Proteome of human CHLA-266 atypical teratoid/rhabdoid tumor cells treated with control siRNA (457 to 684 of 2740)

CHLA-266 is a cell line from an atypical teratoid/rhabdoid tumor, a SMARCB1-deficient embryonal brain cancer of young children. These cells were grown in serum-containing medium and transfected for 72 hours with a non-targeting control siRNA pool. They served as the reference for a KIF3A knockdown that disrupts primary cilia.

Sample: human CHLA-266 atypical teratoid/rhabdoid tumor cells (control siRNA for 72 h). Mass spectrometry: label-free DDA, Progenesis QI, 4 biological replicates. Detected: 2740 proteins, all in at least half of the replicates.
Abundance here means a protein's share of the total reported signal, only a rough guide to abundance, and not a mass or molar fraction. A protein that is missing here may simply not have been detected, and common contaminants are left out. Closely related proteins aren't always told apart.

| Gene | Protein id | Name | Share (%) |
| --- | --- | --- | --- |
| SSBP1 | Q04837 | Single-stranded DNA-binding protein, mitochondrial | 0.033 |
| LIN28A | Q9H9Z2 | Protein lin-28 homolog A | 0.033 |
| PDCD6IP | Q8WUM4 | Programmed cell death 6-interacting protein | 0.033 |
| RPL13A | P40429 | Large ribosomal subunit protein uL13 | 0.033 |
| AIFM1 | O95831 | Apoptosis-inducing factor 1, mitochondrial | 0.033 |
| ATP6V1A | P38606 | V-type proton ATPase catalytic subunit A | 0.033 |
| RPL8 | P62917 | Large ribosomal subunit protein uL2 | 0.033 |
| CNN2 | Q99439 | Calponin-2 | 0.032 |
| UBA2 | Q9UBT2 | SUMO-activating enzyme subunit 2 | 0.032 |
| GEMIN4 | P57678 | Gem-associated protein 4 | 0.032 |
| CTNNB1 | P35222 | Catenin beta-1 | 0.032 |
| VAPA | Q9P0L0 | Vesicle-associated membrane protein-associated protein A | 0.032 |
| ARPC4 | P59998 | Actin-related protein 2/3 complex subunit 4 | 0.032 |
| MIF | P14174 | Macrophage migration inhibitory factor | 0.032 |
| COPB1 | P53618 | Coatomer subunit beta | 0.032 |
| MYO1C | O00159 | Unconventional myosin-Ic | 0.032 |
| GSR | P00390 | Glutathione reductase, mitochondrial | 0.032 |
| APEX1 | P27695 | DNA repair nuclease/redox regulator APEX1 | 0.032 |
| DECR1 | Q16698 | 2,4-dienoyl-CoA reductase [(3E)-enoyl-CoA-producing], mitochondrial | 0.031 |
| GTF2I | P78347 | General transcription factor II-I | 0.031 |
| NAMPT | P43490 | Nicotinamide phosphoribosyltransferase | 0.031 |
| RPL26 | P61254 | Large ribosomal subunit protein uL24 | 0.031 |
| HMGB1 | P09429 | High mobility group protein B1 | 0.031 |
| ERAP1 | Q9NZ08 | Endoplasmic reticulum aminopeptidase 1 | 0.031 |
| PSMC5 | P62195 | 26S proteasome regulatory subunit 8 | 0.031 |
| ACSL3 | O95573 | Fatty acid CoA ligase Acsl3 | 0.031 |
| CDC42 | P60953 | Cell division control protein 42 homolog | 0.031 |
| PSMC6 | P62333 | 26S proteasome regulatory subunit 10B | 0.03 |
| NOP58 | Q9Y2X3 | Nucleolar protein 58 | 0.03 |
| PCYOX1 | Q9UHG3 | Prenylcysteine oxidase 1 | 0.03 |
| GFM1 | Q96RP9 | Elongation factor G, mitochondrial | 0.03 |
| SF3B1 | O75533 | Splicing factor 3B subunit 1 | 0.03 |
| ARCN1 | P48444 | Coatomer subunit delta | 0.03 |
| USP5 | P45974 | Ubiquitin carboxyl-terminal hydrolase 5 | 0.03 |
| CNDP2 | Q96KP4 | Cytosolic non-specific dipeptidase | 0.03 |
| CSNK2A1 | P68400 | Casein kinase II subunit alpha | 0.029 |
| FKBP10 | Q96AY3 | Peptidyl-prolyl cis-trans isomerase FKBP10 | 0.029 |
| ACAA2 | P42765 | 3-ketoacyl-CoA thiolase, mitochondrial | 0.029 |
| RBM14 | Q96PK6 | RNA-binding protein 14 | 0.029 |
| TXNDC17 | Q9BRA2 | Thioredoxin domain-containing protein 17 | 0.029 |
| KHDRBS1 | Q07666 | KH domain-containing, RNA-binding, signal transduction-associated protein 1 | 0.029 |
| YBX1 | P67809 | Y-box-binding protein 1 | 0.029 |
| HNRNPAB | Q99729 | Heterogeneous nuclear ribonucleoprotein A/B | 0.029 |
| ESD | P10768 | S-formylglutathione hydrolase | 0.029 |
| DLST | P36957 | Dihydrolipoyllysine-residue succinyltransferase component of 2-oxoglutarate dehydrogenase complex, mitochondrial | 0.029 |
| AK2 | P54819 | Adenylate kinase 2, mitochondrial | 0.029 |
| FKBP3 | Q00688 | Peptidyl-prolyl cis-trans isomerase FKBP3 | 0.029 |
| EML4 | Q9HC35 | Echinoderm microtubule-associated protein-like 4 | 0.029 |
| EIF4G1 | Q04637 | Eukaryotic translation initiation factor 4 gamma 1 | 0.029 |
| NONO | Q15233 | Non-POU domain-containing octamer-binding protein | 0.028 |
| APMAP | Q9HDC9 | Adipocyte plasma membrane-associated protein | 0.028 |
| CRYBB1 | P53674 | Beta-crystallin B1 | 0.028 |
| PSIP1 | O75475 | PC4 and SFRS1-interacting protein | 0.028 |
| KPNA6 | O60684 | Importin subunit alpha-7 | 0.028 |
| RAB14 | P61106 | Ras-related protein Rab-14 | 0.028 |
| IDH3A | P50213 | Isocitrate dehydrogenase [NAD] subunit alpha, mitochondrial | 0.028 |
| MCCC2 | Q9HCC0 | Methylcrotonoyl-CoA carboxylase beta chain, mitochondrial | 0.028 |
| RPL21 | P46778 | Large ribosomal subunit protein eL21 | 0.028 |
| RCOR1 | Q9UKL0 | REST corepressor 1 | 0.028 |
| NT5C2 | P49902 | Cytosolic purine 5'-nucleotidase | 0.028 |
| PDHB | P11177 | Pyruvate dehydrogenase E1 component subunit beta, mitochondrial | 0.028 |
| LARS1 | Q9P2J5 | Leucine--tRNA ligase, cytoplasmic | 0.027 |
| DSTN | P60981 | Destrin | 0.027 |
| VARS1 | P26640 | Valine--tRNA ligase | 0.027 |
| RHOC | P08134 | Rho-related GTP-binding protein RhoC | 0.027 |
| RAB5C | P51148 | Ras-related protein Rab-5C | 0.027 |
| NNT | Q13423 | NAD(P) transhydrogenase, mitochondrial | 0.027 |
| CBX3 | Q13185 | Chromobox protein homolog 3 | 0.027 |
| SRM | P19623 | Spermidine synthase | 0.027 |
| CCAR2 | Q8N163 | Cell cycle and apoptosis regulator protein 2 | 0.027 |
| SAFB | Q15424 | Scaffold attachment factor B1 | 0.027 |
| YWHAQ | P27348 | 14-3-3 protein theta | 0.027 |
| RPLP1 | P05386 | Large ribosomal subunit protein P1 | 0.027 |
| SFXN1 | Q9H9B4 | Sideroflexin-1 | 0.026 |
| LAP3 | P28838 | Cytosol aminopeptidase | 0.026 |
| NDUFS3 | O75489 | NADH dehydrogenase [ubiquinone] iron-sulfur protein 3, mitochondrial | 0.026 |
| ALDH9A1 | P49189 | 4-trimethylaminobutyraldehyde dehydrogenase | 0.026 |
| ANP32A | P39687 | Acidic leucine-rich nuclear phosphoprotein 32 family member A | 0.026 |
| SLC3A2 | P08195 | Amino acid transporter heavy chain SLC3A2 | 0.026 |
| SNU13 | P55769 | NHP2-like protein 1 | 0.026 |
| SLIRP | Q9GZT3 | SRA stem-loop-interacting RNA-binding protein, mitochondrial | 0.026 |
| ETF1 | P62495 | Eukaryotic peptide chain release factor subunit 1 | 0.025 |
| EPCAM | P16422 | Epithelial cell adhesion molecule | 0.025 |
| LMNB2 | Q03252 | Lamin-B2 | 0.025 |
| TPM3 | P06753 | Tropomyosin alpha-3 chain | 0.025 |
| LTA4H | P09960 | Leukotriene A-4 hydrolase | 0.025 |
| NAA15 | Q9BXJ9 | N-alpha-acetyltransferase 15, NatA auxiliary subunit | 0.025 |
| RAC1 | P63000 | Ras-related C3 botulinum toxin substrate 1 | 0.025 |
| SF3A1 | Q15459 | Splicing factor 3A subunit 1 | 0.025 |
| GET3 | O43681 | ATPase GET3 | 0.025 |
| YES1 | P07947 | Tyrosine-protein kinase Yes | 0.025 |
| PSMD4 | P55036 | 26S proteasome non-ATPase regulatory subunit 4 | 0.025 |
| DDX1 | Q92499 | ATP-dependent RNA helicase DDX1 | 0.025 |
| MYBBP1A | Q9BQG0 | Myb-binding protein 1A | 0.025 |
| PMPCB | O75439 | Mitochondrial-processing peptidase subunit beta | 0.025 |
| GMPS | P49915 | GMP synthase [glutamine-hydrolyzing] | 0.025 |
| UBE2K | P61086 | Ubiquitin-conjugating enzyme E2 K | 0.025 |
| DNM1L | O00429 | Dynamin-1-like protein | 0.025 |
| SNX1 | Q13596 | Sorting nexin-1 | 0.025 |
| UBE2M | P61081 | NEDD8-conjugating enzyme Ubc12 | 0.024 |
| SNRPD3 | P62318 | Small nuclear ribonucleoprotein Sm D3 | 0.024 |
| DYNC1I2 | Q13409 | Cytoplasmic dynein 1 intermediate chain 2 | 0.024 |
| MOGS | Q13724 | Mannosyl-oligosaccharide glucosidase | 0.024 |
| ALYREF | Q86V81 | THO complex subunit 4 | 0.024 |
| ATP6V1B2 | P21281 | V-type proton ATPase subunit B, brain isoform | 0.024 |
| RPL35A | P18077 | Large ribosomal subunit protein eL33 | 0.024 |
| HLA-A | P04439 | HLA class I histocompatibility antigen, A alpha chain | 0.024 |
| FDFT1 | P37268 | Squalene synthase | 0.024 |
| MCM2 | P49736 | DNA replication licensing factor MCM2 | 0.024 |
| PITRM1 | Q5JRX3 | Presequence protease, mitochondrial | 0.024 |
| TARDBP | Q13148 | TAR DNA-binding protein 43 | 0.023 |
| PSAP | P07602 | Prosaposin | 0.023 |
| STRAP | Q9Y3F4 | Serine-threonine kinase receptor-associated protein | 0.023 |
| HARS1 | P12081 | Histidine--tRNA ligase, cytoplasmic | 0.023 |
| QARS1 | P47897 | Glutamine--tRNA ligase | 0.023 |
| NOP2 | P46087 | 28S rRNA (cytosine(4447)-C(5))-methyltransferase | 0.023 |
| RPLP2 | P05387 | Large ribosomal subunit protein P2 | 0.023 |
| SUMF2 | Q8NBJ7 | Inactive C-alpha-formylglycine-generating enzyme 2 | 0.023 |
| NSF | P46459 | Vesicle-fusing ATPase | 0.023 |
| DEK | P35659 | Protein DEK | 0.023 |
| U2AF2 | P26368 | Splicing factor U2AF 65 kDa subunit | 0.023 |
| LASP1 | Q14847 | LIM and SH3 domain protein 1 | 0.023 |
| BZW1 | Q7L1Q6 | eIF5-mimic protein 2 | 0.023 |
| SNX3 | O60493 | Sorting nexin-3 | 0.023 |
| AIMP1 | Q12904 | Aminoacyl tRNA synthase complex-interacting multifunctional protein 1 | 0.023 |
| STT3A | P46977 | Dolichyl-diphosphooligosaccharide--protein glycosyltransferase subunit STT3A | 0.023 |
| UBE2N | P61088 | Ubiquitin-conjugating enzyme E2 N | 0.023 |
| HUWE1 | Q7Z6Z7 | E3 ubiquitin-protein ligase HUWE1 | 0.023 |
| TARS1 | P26639 | Threonine--tRNA ligase 1, cytoplasmic | 0.023 |
| ACOT7 | O00154 | Cytosolic acyl coenzyme A thioester hydrolase | 0.023 |
| RANBP2 | P49792 | E3 SUMO-protein ligase RanBP2 | 0.023 |
| SEC31A | O94979 | Protein transport protein Sec31A | 0.023 |
| TPM1 | P09493 | Tropomyosin alpha-1 chain | 0.023 |
| KIF5B | P33176 | Kinesin-1 heavy chain | 0.023 |
| KARS1 | Q15046 | Lysine--tRNA ligase | 0.023 |
| ENAH | Q8N8S7 | Protein enabled homolog | 0.022 |
| AP2B1 | P63010 | AP-2 complex subunit beta | 0.022 |
| ABT1 | Q9ULW3 | Activator of basal transcription 1 | 0.022 |
| HEXA | P06865 | Beta-hexosaminidase subunit alpha | 0.022 |
| MTREX | P42285 | Exosome RNA helicase MTR4 | 0.022 |
| TMT1A | Q9H8H3 | Thiol S-methyltransferase TMT1A | 0.022 |
| CSTB | P04080 | Cystatin-B | 0.022 |
| SF3A3 | Q12874 | Splicing factor 3A subunit 3 | 0.022 |
| RPS26 | P62854 | Small ribosomal subunit protein eS26 | 0.022 |
| ATP5PD | O75947 | ATP synthase peripheral stalk subunit d, mitochondrial | 0.022 |
| CSDE1 | O75534 | Cold shock domain-containing protein E1 | 0.022 |
| MCM3 | P25205 | DNA replication licensing factor MCM3 | 0.022 |
| CPNE1 | Q99829 | Copine-1 | 0.022 |
| SEPTIN10 | Q9P0V9 | Septin-10 | 0.022 |
| SNRPA | P09012 | U1 small nuclear ribonucleoprotein A | 0.022 |
| MPZ | P25189 | Myelin protein P0 | 0.022 |
| PSMA3 | P25788 | Proteasome subunit alpha type-3 | 0.022 |
| COLGALT1 | Q8NBJ5 | Procollagen galactosyltransferase 1 | 0.022 |
| HDAC1 | Q13547 | Histone deacetylase 1 | 0.022 |
| OTUB1 | Q96FW1 | Ubiquitin thioesterase OTUB1 | 0.022 |
| TOMM40 | O96008 | Mitochondrial import receptor subunit TOM40 homolog | 0.022 |
| MANF | P55145 | Mesencephalic astrocyte-derived neurotrophic factor | 0.022 |
| DDX23 | Q9BUQ8 | Probable ATP-dependent RNA helicase DDX23 | 0.021 |
| DDX19A | Q9NUU7 | ATP-dependent RNA helicase DDX19A | 0.021 |
| SRPRB | Q9Y5M8 | Signal recognition particle receptor subunit beta | 0.021 |
| ARPC2 | O15144 | Actin-related protein 2/3 complex subunit 2 | 0.021 |
| IGF2R | P11717 | Cation-independent mannose-6-phosphate receptor | 0.021 |
| NSUN2 | Q08J23 | RNA cytosine C(5)-methyltransferase NSUN2 | 0.021 |
| PELP1 | Q8IZL8 | Proline-, glutamic acid- and leucine-rich protein 1 | 0.021 |
| SLC25A3 | Q00325 | Solute carrier family 25 member 3 | 0.021 |
| TPT1 | P13693 | Translationally-controlled tumor protein | 0.021 |
| ADGRL2 | O95490 | Adhesion G protein-coupled receptor L2 | 0.021 |
| SEC23A | Q15436 | Protein transport protein Sec23A | 0.021 |
| SLC25A22 | Q9H936 | Mitochondrial glutamate carrier 1 | 0.021 |
| MAT2A | P31153 | S-adenosylmethionine synthase isoform type-2 | 0.021 |
| NAT10 | Q9H0A0 | RNA cytidine acetyltransferase | 0.021 |
| CTNND1 | O60716 | Catenin delta-1 | 0.021 |
| AGK | Q53H12 | Acylglycerol kinase, mitochondrial | 0.021 |
| NUDT21 | O43809 | Cleavage and polyadenylation specificity factor subunit 5 | 0.021 |
| LETM1 | O95202 | Mitochondrial proton/calcium exchanger protein | 0.021 |
| ADH5 | P11766 | Alcohol dehydrogenase class-3 | 0.021 |
| RANGAP1 | P46060 | Ran GTPase-activating protein 1 | 0.021 |
| AARS1 | P49588 | Alanine--tRNA ligase, cytoplasmic | 0.021 |
| AFG3L2 | Q9Y4W6 | Mitochondrial inner membrane m-AAA protease component AFG3L2 | 0.021 |
| PALLD | Q8WX93 | Palladin | 0.021 |
| NAP1L4 | Q99733 | Nucleosome assembly protein 1-like 4 | 0.021 |
| PSMC3 | P17980 | 26S proteasome regulatory subunit 6A | 0.02 |
| TMED10 | P49755 | Transmembrane emp24 domain-containing protein 10 | 0.02 |
| RCN2 | Q14257 | Reticulocalbin-2 | 0.02 |
| SCCPDH | Q8NBX0 | Saccharopine dehydrogenase-like oxidoreductase | 0.02 |
| ATP1B3 | P54709 | Sodium/potassium-transporting ATPase subunit beta-3 | 0.02 |
| AP2A1 | O95782 | AP-2 complex subunit alpha-1 | 0.02 |
| SRRM2 | Q9UQ35 | Serine/arginine repetitive matrix protein 2 | 0.02 |
| EEA1 | Q15075 | Early endosome antigen 1 | 0.02 |
| SNRPB | P14678 | Small nuclear ribonucleoprotein-associated proteins B and B' | 0.02 |
| RALY | Q9UKM9 | RNA-binding protein Raly | 0.02 |
| RPS17 | P08708 | Small ribosomal subunit protein eS17 | 0.02 |
| XPO1 | O14980 | Exportin-1 | 0.02 |
| EIF3CL | B5ME19 | Eukaryotic translation initiation factor 3 subunit C-like protein | 0.02 |
| KIF1A | Q12756 | Kinesin-like protein KIF1A | 0.02 |
| PFAS | O15067 | Phosphoribosylformylglycinamidine synthase | 0.02 |
| EIF1AX | P47813 | Eukaryotic translation initiation factor 1A, X-chromosomal | 0.02 |
| ECH1 | Q13011 | Delta(3,5)-Delta(2,4)-dienoyl-CoA isomerase, mitochondrial | 0.02 |
| RPA1 | P27694 | Replication protein A 70 kDa DNA-binding subunit | 0.02 |
| FXR1 | P51114 | RNA-binding protein FXR1 | 0.02 |
| POSTN | Q15063 | Periostin | 0.02 |
| CYCS | P99999 | Cytochrome c | 0.02 |
| RBBP4 | Q09028 | Histone-binding protein RBBP4 | 0.02 |
| HLA-B | P01889 | HLA class I histocompatibility antigen, B alpha chain | 0.019 |
| DNAJA2 | O60884 | DnaJ homolog subfamily A member 2 | 0.019 |
| NUP155 | O75694 | Nuclear pore complex protein Nup155 | 0.019 |
| CTPS1 | P17812 | CTP synthase 1 | 0.019 |
| ATAD3A | Q9NVI7 | ATPase family AAA domain-containing protein 3A | 0.019 |
| RBM4 | Q9BWF3 | RNA-binding protein 4 | 0.019 |
| RCC1 | P18754 | Regulator of chromosome condensation | 0.019 |
| ATP5PB | P24539 | ATP synthase peripheral stalk subunit b, mitochondrial | 0.019 |
| LAMP1 | P11279 | Lysosome-associated membrane glycoprotein 1 | 0.019 |
| RPL31 | P62899 | Large ribosomal subunit protein eL31 | 0.019 |
| SDF2L1 | Q9HCN8 | Stromal cell-derived factor 2-like protein 1 | 0.019 |
| PSME3 | P61289 | Proteasome activator complex subunit 3 | 0.019 |
| FREM2 | Q5SZK8 | FRAS1-related extracellular matrix protein 2 | 0.019 |
| ZW10 | O43264 | Centromere/kinetochore protein zw10 homolog | 0.019 |
| NUDT5 | Q9UKK9 | ADP-sugar pyrophosphatase | 0.019 |
| BTF3 | P20290 | Transcription factor BTF3 | 0.019 |
| MTCH2 | Q9Y6C9 | Mitochondrial carrier homolog 2 | 0.019 |
| ANP32E | Q9BTT0 | Acidic leucine-rich nuclear phosphoprotein 32 family member E | 0.018 |
| RPL37A | P61513 | Large ribosomal subunit protein eL43 | 0.018 |
| PUF60 | Q9UHX1 | Poly(U)-binding-splicing factor PUF60 | 0.018 |
| SNRPA1 | P09661 | U2 small nuclear ribonucleoprotein A' | 0.018 |
| LMAN1 | P49257 | Protein ERGIC-53 | 0.018 |
| EIF4G2 | P78344 | Eukaryotic translation initiation factor 4 gamma 2 | 0.018 |
| NLN | Q9BYT8 | Neurolysin, mitochondrial | 0.018 |
| PSMB2 | P49721 | Proteasome subunit beta type-2 | 0.018 |